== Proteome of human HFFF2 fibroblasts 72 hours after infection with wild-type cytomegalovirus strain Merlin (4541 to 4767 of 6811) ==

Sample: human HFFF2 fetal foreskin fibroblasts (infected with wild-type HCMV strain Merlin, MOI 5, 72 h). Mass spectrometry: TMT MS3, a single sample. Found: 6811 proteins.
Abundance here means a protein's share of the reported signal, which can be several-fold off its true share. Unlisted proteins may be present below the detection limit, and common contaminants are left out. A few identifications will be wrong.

4541. Ribonuclease H2 subunit B (RNASEH2B)  36 ppm
4542. Vacuolar protein sorting-associated protein 28 homolog (VPS28)  36 ppm
4543. Junctional adhesion molecule C (JAM3)  36 ppm
4544. Calmodulin-regulated spectrin-associated protein 2 (CAMSAP2)  36 ppm
4545. Mothers against decapentaplegic homolog 2 (SMAD2)  36 ppm
4546. Heat shock protein beta-6 (HSPB6)  36 ppm
4547. Transcription termination factor 3, mitochondrial (MTERF3)  36 ppm
4548. HLA class I histocompatibility antigen, alpha chain E (HLA-E)  36 ppm
4549. Polypeptide N-acetylgalactosaminyltransferase 4 (GALNT4)  36 ppm
4550. Protein ARK2N (ARK2N)  36 ppm
4551. Endothelin-converting enzyme 1 (ECE1)  36 ppm
4552. Small ribosomal subunit protein uS7m (MRPS7)  36 ppm
4553. FAD-dependent oxidoreductase domain-containing protein 1 (FOXRED1)  36 ppm
4554. Secretory carrier-associated membrane protein 4 (SCAMP4)  36 ppm
4555. Formin-binding protein 1-like (FNBP1L)  36 ppm
4556. COMM domain-containing protein 7 (COMMD7)  36 ppm
4557. Heparan sulfate 2-O-sulfotransferase 1 (HS2ST1)  36 ppm
4558. Embryonal Fyn-associated substrate (EFS)  36 ppm
4559. ADP-ribosylation factor-binding protein GGA1 (GGA1)  36 ppm
4560. 1-acyl-sn-glycerol-3-phosphate acyltransferase delta (AGPAT4)  36 ppm
4561. Cleavage and polyadenylation specificity factor subunit 4 (CPSF4)  36 ppm
4562. Nucleotide triphosphate diphosphatase NUDT15 (NUDT15)  36 ppm
4563. E3 ubiquitin-protein ligase TRIM56 (TRIM56)  36 ppm
4564. Rho GTPase-activating protein 29 (ARHGAP29)  36 ppm
4565. Dynein light chain Tctex-type 3 (DYNLT3)  36 ppm
4566. DNA methyltransferase 1-associated protein 1 (DMAP1)  36 ppm
4567. Egl nine homolog 1 (EGLN1)  36 ppm
4568. Ferritin heavy chain (FTH1)  36 ppm
4569. Synaptojanin-2-binding protein (SYNJ2BP)  36 ppm
4570. Large ribosomal subunit protein mL46 (MRPL46)  36 ppm
4571. Tyrosyl-DNA phosphodiesterase 2 (TDP2)  36 ppm
4572. RNA polymerase II-associated protein 1 (RPAP1)  36 ppm
4573. MHC class II regulatory factor RFX1 (RFX1)  36 ppm
4574. Microtubule cross-linking factor 1 (MTCL1)  36 ppm
4575. Uncharacterized protein UL92 (UL92) from Human cytomegalovirus  36 ppm
4576. Centrosomal protein of 63 kDa (CEP63)  36 ppm
4577. Dual specificity calcium/calmodulin-dependent 3',5'-cyclic nucleotide phosphodiesterase 1C (PDE1C)  36 ppm
4578. GMP reductase 2 (GMPR2)  36 ppm
4579. UBX domain-containing protein 6 (UBXN6)  36 ppm
4580. Glutamyl-tRNA(Gln) amidotransferase subunit A, mitochondrial (QRSL1)  36 ppm
4581. Protein kinase C iota type (PRKCI)  36 ppm
4582. Rootletin (CROCC)  36 ppm
4583. KH homology domain-containing protein 4 (KHDC4)  36 ppm
4584. Histone-lysine N-methyltransferase NSD3 (NSD3)  35 ppm
4585. Nucleolar MIF4G domain-containing protein 1 (NOM1)  35 ppm
4586. Cytochrome b-c1 complex subunit 8 (UQCRQ)  35 ppm
4587. Histone-lysine N-methyltransferase SETDB1 (SETDB1)  35 ppm
4588. Mitochondrial mRNA pseudouridine synthase RPUSD3 (RPUSD3)  35 ppm
4589. Aladin (AAAS)  35 ppm
4590. Uncharacterized protein FLJ45252 (Q6ZSR9)  35 ppm
4591. Protoporphyrinogen oxidase (PPOX)  35 ppm
4592. Putative protein-lysine deacylase ABHD14B (ABHD14B)  35 ppm
4593. Geranylgeranyl transferase type-1 subunit beta (PGGT1B)  35 ppm
4594. Serine-protein kinase ATM (ATM)  35 ppm
4595. Alpha-L-iduronidase (IDUA)  35 ppm
4596. Upstream-binding protein 1 (UBP1)  35 ppm
4597. Serine/threonine-protein kinase DCLK2 (DCLK2)  35 ppm
4598. Partner of Y14 and mago (PYM1)  35 ppm
4599. Probable JmjC domain-containing histone demethylation protein 2C (JMJD1C)  35 ppm
4600. Vezatin (VEZT)  35 ppm
4601. DNA polymerase alpha catalytic subunit (POLA1)  35 ppm
4602. Inactive carboxypeptidase-like protein X2 (CPXM2)  35 ppm
4603. ADP-ribosylation factor 5 (ARF5)  35 ppm
4604. Volume-regulated anion channel subunit LRRC8E (LRRC8E)  35 ppm
4605. Armadillo-like helical domain-containing protein 3 (ARMH3)  35 ppm
4606. YEATS domain-containing protein 4 (YEATS4)  35 ppm
4607. Protein AF-9 (MLLT3)  35 ppm
4608. Polynucleotide 5'-hydroxyl-kinase NOL9 (NOL9)  35 ppm
4609. N-acetyltaurine hydrolase (PTER)  35 ppm
4610. BAG family molecular chaperone regulator 4 (BAG4)  35 ppm
4611. General transcription factor 3C polypeptide 4 (GTF3C4)  35 ppm
4612. Myeloid leukemia factor 2 (MLF2)  35 ppm
4613. Clusterin (CLU)  35 ppm
4614. Lethal(2) giant larvae protein homolog 1 (LLGL1)  35 ppm
4615. Transcription factor Sp1 (SP1)  35 ppm
4616. MIF4G domain-containing protein (MIF4GD)  35 ppm
4617. Urokinase plasminogen activator surface receptor (PLAUR)  35 ppm
4618. DnaJ homolog subfamily C member 15 (DNAJC15)  35 ppm
4619. NADH dehydrogenase [ubiquinone] 1 beta subcomplex subunit 4 (NDUFB4)  35 ppm
4620. WASH complex subunit 3 (WASHC3)  35 ppm
4621. Nucleoside diphosphate kinase 3 (NME3)  35 ppm
4622. Pentatricopeptide repeat-containing protein 1, mitochondrial (PTCD1)  35 ppm
4623. Nucleoporin Nup37 (NUP37)  35 ppm
4624. Methylated-DNA--protein-cysteine methyltransferase (MGMT)  35 ppm
4625. Caspase activity and apoptosis inhibitor 1 (CAAP1)  35 ppm
4626. GA-binding protein subunit beta-1 (GABPB1)  35 ppm
4627. BUD13 homolog (BUD13)  35 ppm
4628. ATP-dependent (S)-NAD(P)H-hydrate dehydratase (NAXD)  35 ppm
4629. Trafficking protein particle complex subunit 9 (TRAPPC9)  35 ppm
4630. Ataxin-1 (ATXN1)  35 ppm
4631. Ras-related protein Rab-6B (RAB6B)  35 ppm
4632. mRNA-capping enzyme (RNGTT)  35 ppm
4633. Fibroblast growth factor 2 (FGF2)  35 ppm
4634. Proteasome assembly chaperone 2 (PSMG2)  35 ppm
4635. Signal-induced proliferation-associated 1-like protein 1 (SIPA1L1)  35 ppm
4636. Transmembrane protein 126A (TMEM126A)  35 ppm
4637. Kinetochore-associated protein NSL1 homolog (NSL1)  35 ppm
4638. 40-kDa huntingtin-associated protein (F8A1)  35 ppm
4639. Neurobeachin-like protein 2 (NBEAL2)  35 ppm
4640. ADP-ribose glycohydrolase MACROD1 (MACROD1)  35 ppm
4641. Elongator complex protein 4 (ELP4)  35 ppm
4642. Interleukin-6 receptor subunit beta (IL6ST)  34 ppm
4643. Inositol polyphosphate 1-phosphatase (INPP1)  34 ppm
4644. Cyclin-H (CCNH)  34 ppm
4645. Stromal membrane-associated protein 2 (SMAP2)  34 ppm
4646. Large ribosomal subunit protein bL27m (MRPL27)  34 ppm
4647. Uncharacterized protein FAM241A (FAM241A)  34 ppm
4648. Zinc finger protein 320 (ZNF320)  34 ppm
4649. WW domain-containing transcription regulator protein 1 (WWTR1)  34 ppm
4650. Exportin-6 (XPO6)  34 ppm
4651. WD repeat-containing protein 13 (WDR13)  34 ppm
4652. Signal peptide, CUB and EGF-like domain-containing protein 3 (SCUBE3)  34 ppm
4653. Glutathione S-transferase 3, mitochondrial (MGST3)  34 ppm
4654. 2-aminoethanethiol dioxygenase (ADO)  34 ppm
4655. tRNA N(3)-cytidine methyltransferase METTL2A (METTL2A)  34 ppm
4656. Vacuolar protein sorting-associated protein 52 homolog (VPS52)  34 ppm
4657. Cyclin-dependent kinase 6 (CDK6)  34 ppm
4658. U5 small nuclear ribonucleoprotein TSSC4 (TSSC4)  34 ppm
4659. Activator of basal transcription 1 (ABT1)  34 ppm
4660. Zinc finger protein 512 (ZNF512)  34 ppm
4661. DNA polymerase epsilon catalytic subunit A (POLE)  34 ppm
4662. Leucine-rich repeat-containing protein 20 (LRRC20)  34 ppm
4663. Ubiquitin-conjugating enzyme E2 C (UBE2C)  34 ppm
4664. Box C/D snoRNA protein 1 (ZNHIT6)  34 ppm
4665. Steroid receptor RNA activator 1 (SRA1)  34 ppm
4666. Structural maintenance of chromosomes protein 5 (SMC5)  34 ppm
4667. Cytochrome b-245 chaperone 1 (CYBC1)  34 ppm
4668. A kinase (PRKA) anchor protein 2 (AKAP2)  34 ppm
4669. Transmembrane and coiled-coil domain-containing protein 3 (TMCO3)  34 ppm
4670. Exosome complex component RRP41 (EXOSC4)  34 ppm
4671. Aprataxin (APTX)  34 ppm
4672. Ras-responsive element-binding protein 1 (RREB1)  34 ppm
4673. Selenoprotein M (SELENOM)  34 ppm
4674. V-type immunoglobulin domain-containing suppressor of T-cell activation (VSIR)  34 ppm
4675. Tissue alpha-L-fucosidase (FUCA1)  34 ppm
4676. NEDD8 ultimate buster 1 (NUB1)  34 ppm
4677. SNARE-associated protein Snapin (SNAPIN)  34 ppm
4678. Tubby-related protein 3 (TULP3)  34 ppm
4679. Pseudouridine-5'-phosphatase (PUDP)  34 ppm
4680. Protein ENL (MLLT1)  34 ppm
4681. Fos-related antigen 1 (FOSL1)  34 ppm
4682. Kelch repeat and BTB domain-containing protein 2 (KBTBD2)  34 ppm
4683. Cytotoxic granule associated RNA binding protein TIA1 (TIA1)  34 ppm
4684. Protein-tyrosine sulfotransferase 2 (TPST2)  34 ppm
4685. Centromere protein C (CENPC)  34 ppm
4686. Integrator complex subunit 8 (INTS8)  34 ppm
4687. Tuftelin (TUFT1)  34 ppm
4688. PHD finger protein 23 (PHF23)  33 ppm
4689. Rho-related GTP-binding protein RhoE (RND3)  33 ppm
4690. PAX-interacting protein 1 (PAXIP1)  33 ppm
4691. Retinoic acid-induced protein 1 (RAI1)  33 ppm
4692. Tether containing UBX domain for GLUT4 (ASPSCR1)  33 ppm
4693. Vacuolar protein-sorting-associated protein 25 (VPS25)  33 ppm
4694. Phosphatidylserine decarboxylase proenzyme, mitochondrial (PISD)  33 ppm
4695. Zinc finger protein 630 (ZNF630)  33 ppm
4696. Ribosome biogenesis protein SLX9 homolog (SLX9)  33 ppm
4697. Large ribosomal subunit protein mL41 (MRPL41)  33 ppm
4698. Zinc finger protein-like 1 (ZFPL1)  33 ppm
4699. GATOR2 complex protein WDR59 (WDR59)  33 ppm
4700. Perilipin-2 (PLIN2)  33 ppm
4701. Vesicle-associated membrane protein 2 (VAMP2)  33 ppm
4702. Cullin-7 (CUL7)  33 ppm
4703. Transcription cofactor vestigial-like protein 4 (VGLL4)  33 ppm
4704. Protein sel-1 homolog 3 (SEL1L3)  33 ppm
4705. Rho GTPase-activating protein 35 (ARHGAP35)  33 ppm
4706. Lymphoid-specific helicase (HELLS)  33 ppm
4707. RNA demethylase ALKBH5 (ALKBH5)  33 ppm
4708. E3 ubiquitin-protein ligase RNF34 (RNF34)  33 ppm
4709. Methionine-R-sulfoxide reductase B3 (MSRB3)  33 ppm
4710. Golgi SNAP receptor complex member 2 (GOSR2)  33 ppm
4711. Zinc finger protein 277 (ZNF277)  33 ppm
4712. Sodium-coupled neutral amino acid symporter 2 (SLC38A2)  33 ppm
4713. Ras-related protein Rab-8B (RAB8B)  33 ppm
4714. UPF0415 protein C7orf25 (C7orf25)  33 ppm
4715. Sex comb on midleg-like protein 2 (SCML2)  33 ppm
4716. Trafficking protein particle complex subunit 3 (TRAPPC3)  33 ppm
4717. Inositol polyphosphate 4-phosphatase type II (INPP4B)  33 ppm
4718. Reticulophagy regulator 2 (RETREG2)  33 ppm
4719. COMM domain-containing protein 6 (COMMD6)  33 ppm
4720. Sodium- and chloride-dependent taurine transporter (SLC6A6)  33 ppm
4721. Paralemmin-3 (PALM3)  33 ppm
4722. Non-receptor tyrosine-protein kinase TYK2 (TYK2)  33 ppm
4723. Transmembrane 9 superfamily member 1 (TM9SF1)  33 ppm
4724. Sodium-dependent phosphate transporter 2 (SLC20A2)  33 ppm
4725. Zinc finger and BTB domain-containing protein 11 (ZBTB11)  33 ppm
4726. Kinesin-like protein KIF3C (KIF3C)  33 ppm
4727. tRNA (adenine(58)-N(1))-methyltransferase catalytic subunit TRMT61A (TRMT61A)  33 ppm
4728. V-type proton ATPase subunit G 1 (ATP6V1G1)  33 ppm
4729. Insulin receptor substrate 2 (IRS2)  33 ppm
4730. Poly [ADP-ribose] polymerase 2 (PARP2)  33 ppm
4731. MICAL-like protein 2 (MICALL2)  33 ppm
4732. Nuclear ubiquitous casein and cyclin-dependent kinase substrate 1 (NUCKS1)  33 ppm
4733. Protein FAM234B (FAM234B)  33 ppm
4734. Nuclear respiratory factor 1 (NRF1)  33 ppm
4735. Serine/threonine-protein kinase 24 (STK24)  33 ppm
4736. Choline transporter-like protein 1 (SLC44A1)  33 ppm
4737. ATP-binding cassette sub-family C member 4 (ABCC4)  33 ppm
4738. Cysteine-rich hydrophobic domain-containing protein 2 (CHIC2)  33 ppm
4739. NADP-dependent malic enzyme, mitochondrial (ME3)  33 ppm
4740. Diacylglycerol lipase-beta (DAGLB)  33 ppm
4741. Nucleic acid dioxygenase ALKBH1 (ALKBH1)  33 ppm
4742. Sterile alpha motif domain-containing protein 1 (SAMD1)  33 ppm
4743. Nuclear distribution protein nudE-like 1 (NDEL1)  33 ppm
4744. CMP-N-acetylneuraminate-beta-galactosamide-alpha-2,3-sialyltransferase 1 (ST3GAL1)  33 ppm
4745. Tubulin polymerization-promoting protein family member 3 (TPPP3)  33 ppm
4746. RNA ligase 1 (RLIG1)  33 ppm
4747. Pre-mRNA-splicing factor SYF2 (SYF2)  32 ppm
4748. Epididymis-specific alpha-mannosidase (MAN2B2)  32 ppm
4749. G2/mitotic-specific cyclin-B1 (CCNB1)  32 ppm
4750. Serine/Arginine-related protein 53 (RSRC1)  32 ppm
4751. Solute carrier family 12 member 2 (SLC12A2)  32 ppm
4752. Metaxin-3 (MTX3)  32 ppm
4753. Stearoyl-CoA desaturase (SCD)  32 ppm
4754. Coiled-coil domain-containing protein 80 (CCDC80)  32 ppm
4755. Solute carrier family 35 member E1 (SLC35E1)  32 ppm
4756. C2 domain-containing protein 5 (C2CD5)  32 ppm
4757. Protein arginine methyltransferase NDUFAF7, mitochondrial (NDUFAF7)  32 ppm
4758. Microtubule-associated protein 1 light chain 3 beta 2 (MAP1LC3B2)  32 ppm
4759. Transcription initiation factor TFIID subunit 4 (TAF4)  32 ppm
4760. Zinc finger CCHC domain-containing protein 3 (ZCCHC3)  32 ppm
4761. Centrosomal protein of 192 kDa (CEP192)  32 ppm
4762. Ubiquitin carboxyl-terminal hydrolase 28 (USP28)  32 ppm
4763. Protein Smaug homolog 1 (SAMD4A)  32 ppm
4764. PDZ domain-containing protein 8 (PDZD8)  32 ppm
4765. N-acetylglucosamine-1-phosphotransferase subunit gamma (GNPTG)  32 ppm
4766. Protein UL16 (UL16) from Human cytomegalovirus  32 ppm
4767. Angiopoietin-related protein 2 (ANGPTL2)  32 ppm